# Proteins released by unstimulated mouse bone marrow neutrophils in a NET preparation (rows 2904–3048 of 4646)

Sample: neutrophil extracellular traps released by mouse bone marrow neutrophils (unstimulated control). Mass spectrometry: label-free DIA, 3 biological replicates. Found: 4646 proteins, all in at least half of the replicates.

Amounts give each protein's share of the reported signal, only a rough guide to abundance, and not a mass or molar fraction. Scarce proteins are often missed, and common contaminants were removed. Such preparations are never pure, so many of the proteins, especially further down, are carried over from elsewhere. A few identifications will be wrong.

{"Gene": "Spin1", "Protein name": "Spindlin-1", "Abundance (ppm)": 17, "Found in": "3/3", "Annotated in": "nucleus and cytoplasm"}
{"Gene": "Anapc2", "Protein name": "Anaphase-promoting complex subunit 2", "Abundance (ppm)": 17, "Found in": "3/3", "Annotated in": ""}
{"Gene": "Agpat2", "Protein name": "1-acyl-sn-glycerol-3-phosphate acyltransferase beta", "Abundance (ppm)": 17, "Found in": "3/3", "Annotated in": "endoplasmic reticulum"}
{"Gene": "Creld2", "Protein name": "Protein disulfide isomerase Creld2", "Abundance (ppm)": 17, "Found in": "3/3", "Annotated in": "endoplasmic reticulum"}
{"Gene": "Dennd1b", "Protein name": "DENN domain-containing protein 1B", "Abundance (ppm)": 17, "Found in": "3/3", "Annotated in": "cytoplasm and cytosol"}
{"Gene": "Med16", "Protein name": "Mediator of RNA polymerase II transcription subunit 16", "Abundance (ppm)": 17, "Found in": "3/3", "Annotated in": "nucleus"}
{"Gene": "Papss2", "Protein name": "Bifunctional 3'-phosphoadenosine 5'-phosphosulfate synthase 2", "Abundance (ppm)": 17, "Found in": "3/3", "Annotated in": ""}
{"Gene": "Nup85", "Protein name": "Nuclear pore complex protein Nup85", "Abundance (ppm)": 17, "Found in": "3/3", "Annotated in": "nucleus and nuclear pore complex"}
{"Gene": "Sap130", "Protein name": "Histone deacetylase complex subunit SAP130", "Abundance (ppm)": 17, "Found in": "3/3", "Annotated in": "nucleus"}
{"Gene": "Ptk2", "Protein name": "Focal adhesion kinase 1", "Abundance (ppm)": 17, "Found in": "3/3", "Annotated in": "cell junction and focal adhesion"}
{"Gene": "Alkbh3", "Protein name": "Alpha-ketoglutarate-dependent dioxygenase alkB homolog 3", "Abundance (ppm)": 17, "Found in": "3/3", "Annotated in": "nucleus and cytoplasm"}
{"Gene": "Xrn1", "Protein name": "5'-3' exoribonuclease 1", "Abundance (ppm)": 17, "Found in": "3/3", "Annotated in": "cytoplasm"}
{"Gene": "Taf15", "Protein name": "TAF15 RNA polymerase II, TATA box binding protein (TBP)-associated factor", "Abundance (ppm)": 17, "Found in": "3/3", "Annotated in": ""}
{"Gene": "Dgkh", "Protein name": "Diacylglycerol kinase eta", "Abundance (ppm)": 17, "Found in": "3/3", "Annotated in": "cytoplasm and cell membrane"}
{"Gene": "Dcaf11", "Protein name": "DDB1- and CUL4-associated factor 11", "Abundance (ppm)": 17, "Found in": "3/3", "Annotated in": ""}
{"Gene": "Septin6", "Protein name": "Septin-6", "Abundance (ppm)": 17, "Found in": "3/3", "Annotated in": "cytoplasm and cytoskeleton"}
{"Gene": "Lrrc20", "Protein name": "Leucine-rich repeat-containing protein 20", "Abundance (ppm)": 17, "Found in": "3/3", "Annotated in": ""}
{"Gene": "Med23", "Protein name": "Mediator of RNA polymerase II transcription subunit 23", "Abundance (ppm)": 17, "Found in": "3/3", "Annotated in": "nucleus"}
{"Gene": "Zbtb7b", "Protein name": "Zinc finger and BTB domain-containing protein 7B", "Abundance (ppm)": 17, "Found in": "3/3", "Annotated in": "nucleus"}
{"Gene": "Mon2", "Protein name": "Protein MON2 homolog", "Abundance (ppm)": 17, "Found in": "3/3", "Annotated in": "early endosome membrane"}
{"Gene": "Clasp1", "Protein name": "CLIP-associating protein 1", "Abundance (ppm)": 17, "Found in": "3/3", "Annotated in": "cytoplasm and cytoskeleton"}
{"Gene": "Ntaq1", "Protein name": "Protein N-terminal glutamine amidohydrolase", "Abundance (ppm)": 17, "Found in": "3/3", "Annotated in": "cytoplasm and cytosol"}
{"Gene": "Dnajc17", "Protein name": "DnaJ homolog subfamily C member 17", "Abundance (ppm)": 17, "Found in": "3/3", "Annotated in": "cytoplasm and nucleus"}
{"Gene": "Pdcl", "Protein name": "Phosducin-like protein", "Abundance (ppm)": 17, "Found in": "3/3", "Annotated in": "cell projection and cilium"}
{"Gene": "Fxr2", "Protein name": "FMR1 autosomal homolog 2", "Abundance (ppm)": 17, "Found in": "3/3", "Annotated in": ""}
{"Gene": "Cebpb", "Protein name": "CCAAT/enhancer-binding protein beta", "Abundance (ppm)": 17, "Found in": "3/3", "Annotated in": "nucleus and cytoplasm"}
{"Gene": "Hdac6", "Protein name": "Protein deacetylase HDAC6", "Abundance (ppm)": 17, "Found in": "3/3", "Annotated in": "cytoplasm and cytoskeleton"}
{"Gene": "Rasa3", "Protein name": "Ras GTPase-activating protein 3", "Abundance (ppm)": 17, "Found in": "3/3", "Annotated in": ""}
{"Gene": "Rbm26", "Protein name": "RNA-binding protein 26", "Abundance (ppm)": 17, "Found in": "3/3", "Annotated in": ""}
{"Gene": "Trappc1", "Protein name": "Trafficking protein particle complex subunit 1", "Abundance (ppm)": 17, "Found in": "3/3", "Annotated in": "Golgi and endoplasmic reticulum"}
{"Gene": "Anapc4", "Protein name": "Anaphase-promoting complex subunit 4", "Abundance (ppm)": 17, "Found in": "3/3", "Annotated in": "nucleus"}
{"Gene": "Kat7", "Protein name": "Histone acetyltransferase KAT7", "Abundance (ppm)": 17, "Found in": "3/3", "Annotated in": "nucleus and chromosome"}
{"Gene": "Pank4", "Protein name": "4'-phosphopantetheine phosphatase", "Abundance (ppm)": 17, "Found in": "3/3", "Annotated in": "cytoplasm"}
{"Gene": "Hsd17b8", "Protein name": "(3R)-3-hydroxyacyl-CoA dehydrogenase", "Abundance (ppm)": 17, "Found in": "2/3", "Annotated in": "mitochondrion"}
{"Gene": "Stx6", "Protein name": "Syntaxin-6", "Abundance (ppm)": 17, "Found in": "3/3", "Annotated in": "Golgi and recycling endosome membrane"}
{"Gene": "Ints1", "Protein name": "Integrator complex subunit 1", "Abundance (ppm)": 17, "Found in": "3/3", "Annotated in": "nucleus"}
{"Gene": "Casp9", "Protein name": "Caspase-9", "Abundance (ppm)": 17, "Found in": "3/3", "Annotated in": ""}
{"Gene": "Atp6v0a1", "Protein name": "V-type proton ATPase 116 kDa subunit a 1", "Abundance (ppm)": 17, "Found in": "3/3", "Annotated in": "cytoplasmic vesicle and clathrin-coated vesicle membrane"}
{"Gene": "Parp10", "Protein name": "Protein mono-ADP-ribosyltransferase PARP10", "Abundance (ppm)": 17, "Found in": "3/3", "Annotated in": "cytoplasm and nucleus"}
{"Gene": "Tmed5", "Protein name": "Transmembrane emp24 domain-containing protein 5", "Abundance (ppm)": 17, "Found in": "3/3", "Annotated in": "endoplasmic reticulum and Golgi"}
{"Gene": "Mgll", "Protein name": "Monoglyceride lipase", "Abundance (ppm)": 17, "Found in": "3/3", "Annotated in": "cytoplasm and cytosol"}
{"Gene": "Commd4", "Protein name": "COMM domain-containing protein 4", "Abundance (ppm)": 17, "Found in": "3/3", "Annotated in": "cytoplasm and nucleus"}
{"Gene": "Pip4k2c", "Protein name": "Phosphatidylinositol 5-phosphate 4-kinase type-2 gamma", "Abundance (ppm)": 17, "Found in": "3/3", "Annotated in": "endoplasmic reticulum and cytoplasm"}
{"Gene": "Eif2b1", "Protein name": "Translation initiation factor eIF2B subunit alpha", "Abundance (ppm)": 16, "Found in": "3/3", "Annotated in": "cytoplasm and cytosol"}
{"Gene": "Lancl2", "Protein name": "LanC-like protein 2", "Abundance (ppm)": 16, "Found in": "3/3", "Annotated in": "nucleus and cytoplasm"}
{"Gene": "Cnpy3", "Protein name": "Protein canopy homolog 3", "Abundance (ppm)": 16, "Found in": "3/3", "Annotated in": "endoplasmic reticulum"}
{"Gene": "Atad2b", "Protein name": "ATPase family, AAA domain containing 2B", "Abundance (ppm)": 16, "Found in": "3/3", "Annotated in": ""}
{"Gene": "Cnpy4", "Protein name": "Protein canopy homolog 4", "Abundance (ppm)": 16, "Found in": "3/3", "Annotated in": "secreted"}
{"Gene": "Suclg1", "Protein name": "Succinate--CoA ligase [ADP/GDP-forming] subunit alpha, mitochondrial", "Abundance (ppm)": 16, "Found in": "3/3", "Annotated in": "mitochondrion"}
{"Gene": "Znf787", "Protein name": "Zinc finger protein 787", "Abundance (ppm)": 16, "Found in": "3/3", "Annotated in": "nucleus"}
{"Gene": "Acot1", "Protein name": "Acyl-coenzyme A thioesterase 1", "Abundance (ppm)": 16, "Found in": "3/3", "Annotated in": "cytoplasm and cytosol"}
{"Gene": "Trrap", "Protein name": "Transformation/transcription domain-associated protein", "Abundance (ppm)": 16, "Found in": "3/3", "Annotated in": "nucleus"}
{"Gene": "Cep170", "Protein name": "Centrosomal protein of 170 kDa", "Abundance (ppm)": 16, "Found in": "3/3", "Annotated in": "cytoplasm and cytoskeleton"}
{"Gene": "Commd9", "Protein name": "COMM domain-containing protein 9", "Abundance (ppm)": 16, "Found in": "3/3", "Annotated in": "nucleus and cytoplasmic vesicle"}
{"Gene": "Fmnl2", "Protein name": "Formin-like protein 2", "Abundance (ppm)": 16, "Found in": "3/3", "Annotated in": ""}
{"Gene": "Timp2", "Protein name": "Metalloproteinase inhibitor 2", "Abundance (ppm)": 16, "Found in": "3/3", "Annotated in": "secreted"}
{"Gene": "Mindy3", "Protein name": "Ubiquitin carboxyl-terminal hydrolase MINDY-3", "Abundance (ppm)": 16, "Found in": "3/3", "Annotated in": "nucleus"}
{"Gene": "Igha", "Protein name": "Immunoglobulin heavy constant alpha", "Abundance (ppm)": 16, "Found in": "3/3", "Annotated in": ""}
{"Gene": "Pip5k1c", "Protein name": "Phosphatidylinositol 4-phosphate 5-kinase type-1 gamma", "Abundance (ppm)": 16, "Found in": "3/3", "Annotated in": "cell membrane and endomembrane system"}
{"Gene": "Cfdp1", "Protein name": "Craniofacial development protein 1", "Abundance (ppm)": 16, "Found in": "3/3", "Annotated in": "chromosome and centromere"}
{"Gene": "Tor1aip1", "Protein name": "Torsin-1A-interacting protein 1", "Abundance (ppm)": 16, "Found in": "3/3", "Annotated in": "nucleus"}
{"Gene": "Emilin1", "Protein name": "EMILIN-1", "Abundance (ppm)": 16, "Found in": "3/3", "Annotated in": "secreted and extracellular space"}
{"Gene": "Atp5mf", "Protein name": "ATP synthase F(0) complex subunit f, mitochondrial", "Abundance (ppm)": 16, "Found in": "3/3", "Annotated in": "mitochondrion"}
{"Gene": "Bltp3b", "Protein name": "Bridge-like lipid transfer protein family member 3B", "Abundance (ppm)": 16, "Found in": "3/3", "Annotated in": "cytoplasm and cytosol"}
{"Gene": "Klhl18", "Protein name": "Kelch-like protein 18", "Abundance (ppm)": 16, "Found in": "3/3", "Annotated in": ""}
{"Gene": "Bloc1s3", "Protein name": "Biogenesis of lysosome-related organelles complex 1 subunit 3", "Abundance (ppm)": 16, "Found in": "3/3", "Annotated in": "cytoplasm"}
{"Gene": "Vps53", "Protein name": "Vacuolar protein sorting-associated protein 53 homolog", "Abundance (ppm)": 16, "Found in": "3/3", "Annotated in": "Golgi and endosome membrane"}
{"Gene": "IntS13", "Protein name": "Integrator complex subunit 13", "Abundance (ppm)": 16, "Found in": "3/3", "Annotated in": "nucleus and cytoplasm"}
{"Gene": "Inhba", "Protein name": "Inhibin beta A chain", "Abundance (ppm)": 16, "Found in": "3/3", "Annotated in": "secreted"}
{"Gene": "Sgk3", "Protein name": "Serine/threonine-protein kinase Sgk3", "Abundance (ppm)": 16, "Found in": "3/3", "Annotated in": "cytoplasmic vesicle and early endosome"}
{"Gene": "Dhx8", "Protein name": "ATP-dependent RNA helicase DHX8", "Abundance (ppm)": 16, "Found in": "3/3", "Annotated in": "nucleus"}
{"Gene": "Zswim8", "Protein name": "Zinc finger SWIM domain-containing protein 8", "Abundance (ppm)": 16, "Found in": "3/3", "Annotated in": "cytoplasm and cytosol"}
{"Gene": "Cd101", "Protein name": "Immunoglobulin superfamily member 2", "Abundance (ppm)": 16, "Found in": "3/3", "Annotated in": "membrane"}
{"Gene": "Naa16", "Protein name": "N-alpha-acetyltransferase 16, NatA auxiliary subunit", "Abundance (ppm)": 16, "Found in": "3/3", "Annotated in": ""}
{"Gene": "Sntb2", "Protein name": "Beta-2-syntrophin", "Abundance (ppm)": 16, "Found in": "3/3", "Annotated in": "membrane and cytoplasmic vesicle"}
{"Gene": "Necap1", "Protein name": "Adaptin ear-binding coat-associated protein 1", "Abundance (ppm)": 16, "Found in": "3/3", "Annotated in": "cytoplasmic vesicle and clathrin-coated vesicle membrane"}
{"Gene": "Ppp2r5e", "Protein name": "Serine/threonine-protein phosphatase 2A 56 kDa regulatory subunit epsilon isoform", "Abundance (ppm)": 16, "Found in": "3/3", "Annotated in": "cytoplasm"}
{"Gene": "Itgb1bp1", "Protein name": "Integrin beta-1-binding protein 1", "Abundance (ppm)": 16, "Found in": "3/3", "Annotated in": "nucleus and cytoplasm"}
{"Gene": "Acp6", "Protein name": "Lysophosphatidic acid phosphatase type 6", "Abundance (ppm)": 16, "Found in": "3/3", "Annotated in": "mitochondrion"}
{"Gene": "Kctd10", "Protein name": "BTB/POZ domain-containing adapter for CUL3-mediated RhoA degradation protein 3", "Abundance (ppm)": 16, "Found in": "3/3", "Annotated in": "nucleus"}
{"Gene": "Alox15", "Protein name": "Polyunsaturated fatty acid lipoxygenase ALOX15", "Abundance (ppm)": 16, "Found in": "3/3", "Annotated in": "cytoplasm and cytosol"}
{"Gene": "Gtf2i", "Protein name": "General transcription factor II-I", "Abundance (ppm)": 16, "Found in": "3/3", "Annotated in": "cytoplasm and nucleus"}
{"Gene": "Sap30", "Protein name": "Histone deacetylase complex subunit SAP30", "Abundance (ppm)": 16, "Found in": "3/3", "Annotated in": "nucleus"}
{"Gene": "Nfu1", "Protein name": "NFU1 iron-sulfur cluster scaffold homolog, mitochondrial", "Abundance (ppm)": 16, "Found in": "3/3", "Annotated in": "mitochondrion and cytoplasm"}
{"Gene": "Setd7", "Protein name": "Histone-lysine N-methyltransferase SETD7", "Abundance (ppm)": 16, "Found in": "3/3", "Annotated in": "nucleus and chromosome"}
{"Gene": "Atp8a1", "Protein name": "Phospholipid-transporting ATPase IA", "Abundance (ppm)": 16, "Found in": "3/3", "Annotated in": "cytoplasmic vesicle and secretory vesicle"}
{"Gene": "Lonp1", "Protein name": "Lon protease homolog, mitochondrial", "Abundance (ppm)": 16, "Found in": "3/3", "Annotated in": "mitochondrion"}
{"Gene": "Dcaf5", "Protein name": "DDB1- and CUL4-associated factor 5", "Abundance (ppm)": 16, "Found in": "3/3", "Annotated in": ""}
{"Gene": "Tfrc", "Protein name": "Transferrin receptor protein 1", "Abundance (ppm)": 16, "Found in": "3/3", "Annotated in": "cell membrane and melanosome"}
{"Gene": "Trmt1", "Protein name": "tRNA (guanine(26)-N(2))-dimethyltransferase", "Abundance (ppm)": 16, "Found in": "3/3", "Annotated in": "mitochondrion and nucleus"}
{"Gene": "Nup98", "Protein name": "Nuclear pore complex protein Nup98-Nup96", "Abundance (ppm)": 16, "Found in": "3/3", "Annotated in": "nucleus and nuclear pore complex"}
{"Gene": "Casc3", "Protein name": "Protein CASC3", "Abundance (ppm)": 16, "Found in": "3/3", "Annotated in": "cytoplasm and perinuclear region"}
{"Gene": "Phactr2", "Protein name": "Phosphatase and actin regulator", "Abundance (ppm)": 16, "Found in": "3/3", "Annotated in": ""}
{"Gene": "Tmem50b", "Protein name": "Transmembrane protein 50B", "Abundance (ppm)": 16, "Found in": "3/3", "Annotated in": "endoplasmic reticulum and Golgi"}
{"Gene": "Dtd2", "Protein name": "D-aminoacyl-tRNA deacylase 2", "Abundance (ppm)": 16, "Found in": "3/3", "Annotated in": "cytoplasm"}
{"Gene": "Trmt2a", "Protein name": "tRNA (uracil-5-)-methyltransferase homolog A", "Abundance (ppm)": 16, "Found in": "3/3", "Annotated in": "cytoplasm and cytosol"}
{"Gene": "Dhrs7", "Protein name": "Dehydrogenase/reductase SDR family member 7", "Abundance (ppm)": 16, "Found in": "3/3", "Annotated in": "endoplasmic reticulum"}
{"Gene": "Cog1", "Protein name": "Conserved oligomeric Golgi complex subunit 1", "Abundance (ppm)": 16, "Found in": "3/3", "Annotated in": "Golgi"}
{"Gene": "Alcam", "Protein name": "CD166 antigen", "Abundance (ppm)": 16, "Found in": "3/3", "Annotated in": "cell membrane and cell projection"}
{"Gene": "Actr5", "Protein name": "Actin-related protein 5", "Abundance (ppm)": 16, "Found in": "3/3", "Annotated in": "nucleus"}
{"Gene": "Nup155", "Protein name": "Nuclear pore complex protein Nup155", "Abundance (ppm)": 16, "Found in": "3/3", "Annotated in": "nucleus and nuclear pore complex"}
{"Gene": "Arsa", "Protein name": "Arylsulfatase A", "Abundance (ppm)": 16, "Found in": "3/3", "Annotated in": "endoplasmic reticulum and lysosome"}
{"Gene": "Q9D7E4", "Protein name": "UPF0449 protein C19orf25 homolog", "Abundance (ppm)": 16, "Found in": "3/3", "Annotated in": ""}
{"Gene": "Gla", "Protein name": "Alpha-galactosidase A", "Abundance (ppm)": 16, "Found in": "3/3", "Annotated in": "lysosome"}
{"Gene": "Cyb5b", "Protein name": "Cytochrome b5 type B", "Abundance (ppm)": 16, "Found in": "3/3", "Annotated in": "mitochondrion"}
{"Gene": "Gpd2", "Protein name": "Glycerol-3-phosphate dehydrogenase, mitochondrial", "Abundance (ppm)": 16, "Found in": "3/3", "Annotated in": "mitochondrion"}
{"Gene": "Mocs2", "Protein name": "Molybdopterin synthase sulfur carrier subunit", "Abundance (ppm)": 16, "Found in": "3/3", "Annotated in": "cytoplasm and cytosol"}
{"Gene": "Pxk", "Protein name": "PX domain-containing protein kinase-like protein", "Abundance (ppm)": 16, "Found in": "3/3", "Annotated in": "cytoplasm and cell membrane"}
{"Gene": "Stxbp3", "Protein name": "Syntaxin-binding protein 3", "Abundance (ppm)": 16, "Found in": "3/3", "Annotated in": "cytoplasm and cytosol"}
{"Gene": "Fam50a", "Protein name": "Protein FAM50A", "Abundance (ppm)": 16, "Found in": "3/3", "Annotated in": "nucleus"}
{"Gene": "Glmp", "Protein name": "Glycosylated lysosomal membrane protein", "Abundance (ppm)": 16, "Found in": "3/3", "Annotated in": "lysosome"}
{"Gene": "Parp1", "Protein name": "Poly [ADP-ribose] polymerase 1", "Abundance (ppm)": 16, "Found in": "3/3", "Annotated in": "chromosome and nucleus"}
{"Gene": "Arid4a", "Protein name": "AT-rich interactive domain-containing protein 4A", "Abundance (ppm)": 16, "Found in": "3/3", "Annotated in": "nucleus"}
{"Gene": "Ppil3", "Protein name": "Peptidyl-prolyl cis-trans isomerase-like 3", "Abundance (ppm)": 16, "Found in": "3/3", "Annotated in": ""}
{"Gene": "Ssr1", "Protein name": "Translocon-associated protein subunit alpha", "Abundance (ppm)": 16, "Found in": "3/3", "Annotated in": "endoplasmic reticulum"}
{"Gene": "Aamp", "Protein name": "Angio-associated migratory protein", "Abundance (ppm)": 16, "Found in": "3/3", "Annotated in": ""}
{"Gene": "Cnot10", "Protein name": "CCR4-NOT transcription complex subunit 10", "Abundance (ppm)": 16, "Found in": "3/3", "Annotated in": "cytoplasm and nucleus"}
{"Gene": "Ppil2", "Protein name": "RING-type E3 ubiquitin-protein ligase PPIL2", "Abundance (ppm)": 16, "Found in": "3/3", "Annotated in": "nucleus"}
{"Gene": "Nup50", "Protein name": "Nuclear pore complex protein Nup50", "Abundance (ppm)": 16, "Found in": "3/3", "Annotated in": "nucleus and nuclear pore complex"}
{"Gene": "Iars2", "Protein name": "Isoleucine--tRNA ligase, mitochondrial", "Abundance (ppm)": 16, "Found in": "3/3", "Annotated in": "mitochondrion"}
{"Gene": "Phb2", "Protein name": "Prohibitin-2", "Abundance (ppm)": 16, "Found in": "3/3", "Annotated in": "mitochondrion and cytoplasm"}
{"Gene": "Pole3", "Protein name": "DNA polymerase epsilon subunit 3", "Abundance (ppm)": 16, "Found in": "3/3", "Annotated in": "nucleus"}
{"Gene": "Abtb2", "Protein name": "Ankyrin repeat and BTB/POZ domain-containing protein 2", "Abundance (ppm)": 16, "Found in": "3/3", "Annotated in": ""}
{"Gene": "Stat2", "Protein name": "Signal transducer and activator of transcription 2", "Abundance (ppm)": 16, "Found in": "3/3", "Annotated in": "cytoplasm and nucleus"}
{"Gene": "Gng2", "Protein name": "Guanine nucleotide-binding protein G(I)/G(S)/G(O) subunit gamma-2", "Abundance (ppm)": 16, "Found in": "3/3", "Annotated in": "cell membrane"}
{"Gene": "Zc3h13", "Protein name": "Zinc finger CCCH domain-containing protein 13", "Abundance (ppm)": 16, "Found in": "3/3", "Annotated in": "nucleus and nucleoplasm"}
{"Gene": "Commd8", "Protein name": "COMM domain-containing protein 8", "Abundance (ppm)": 16, "Found in": "3/3", "Annotated in": "cytoplasm and nucleus"}
{"Gene": "Bloc1s5", "Protein name": "Biogenesis of lysosome-related organelles complex 1 subunit 5", "Abundance (ppm)": 15, "Found in": "3/3", "Annotated in": ""}
{"Gene": "rp9", "Protein name": "Retinitis pigmentosa 9 protein homolog", "Abundance (ppm)": 15, "Found in": "3/3", "Annotated in": "nucleus"}
{"Gene": "Serpina3k", "Protein name": "Serine protease inhibitor A3K", "Abundance (ppm)": 15, "Found in": "3/3", "Annotated in": "secreted"}
{"Gene": "Fibp", "Protein name": "Acidic fibroblast growth factor intracellular-binding protein", "Abundance (ppm)": 15, "Found in": "3/3", "Annotated in": "nucleus and endomembrane system"}
{"Gene": "Obscn", "Protein name": "Obscurin", "Abundance (ppm)": 15, "Found in": "3/3", "Annotated in": "cytoplasm and myofibril"}
{"Gene": "Vps33b", "Protein name": "Vacuolar protein sorting-associated protein 33B", "Abundance (ppm)": 15, "Found in": "3/3", "Annotated in": "late endosome membrane and lysosome"}
{"Gene": "Timm13", "Protein name": "Mitochondrial import inner membrane translocase subunit Tim13", "Abundance (ppm)": 15, "Found in": "3/3", "Annotated in": "mitochondrion"}
{"Gene": "Flad1", "Protein name": "FAD synthase", "Abundance (ppm)": 15, "Found in": "3/3", "Annotated in": "cytoplasm"}
{"Gene": "Uvrag", "Protein name": "UV radiation resistance-associated protein", "Abundance (ppm)": 15, "Found in": "3/3", "Annotated in": "late endosome and lysosome"}
{"Gene": "Vps41", "Protein name": "Vacuolar protein sorting-associated protein 41 homolog", "Abundance (ppm)": 15, "Found in": "3/3", "Annotated in": "endosome membrane and late endosome membrane"}
{"Gene": "Thoc7", "Protein name": "THO complex subunit 7 homolog", "Abundance (ppm)": 15, "Found in": "3/3", "Annotated in": "cytoplasm and nucleus"}
{"Gene": "Gk", "Protein name": "Glycerol kinase", "Abundance (ppm)": 15, "Found in": "3/3", "Annotated in": "mitochondrion and nucleus"}
{"Gene": "Riox2", "Protein name": "Ribosomal oxygenase 2", "Abundance (ppm)": 15, "Found in": "3/3", "Annotated in": "nucleus and nucleolus"}
{"Gene": "Vti1a", "Protein name": "Vesicle transport through interaction with t-SNAREs homolog 1A", "Abundance (ppm)": 15, "Found in": "3/3", "Annotated in": "Golgi"}
{"Gene": "Upf2", "Protein name": "Regulator of nonsense transcripts 2", "Abundance (ppm)": 15, "Found in": "3/3", "Annotated in": "cytoplasm and perinuclear region"}
{"Gene": "Tnfrsf1b", "Protein name": "Tumor necrosis factor receptor superfamily member 1B", "Abundance (ppm)": 15, "Found in": "3/3", "Annotated in": "membrane"}
{"Gene": "Pkn2", "Protein name": "Serine/threonine-protein kinase N2", "Abundance (ppm)": 15, "Found in": "3/3", "Annotated in": "cytoplasm and nucleus"}
{"Gene": "Atg16l1", "Protein name": "Autophagy-related protein 16-1", "Abundance (ppm)": 15, "Found in": "3/3", "Annotated in": "cytoplasm and preautophagosomal structure membrane"}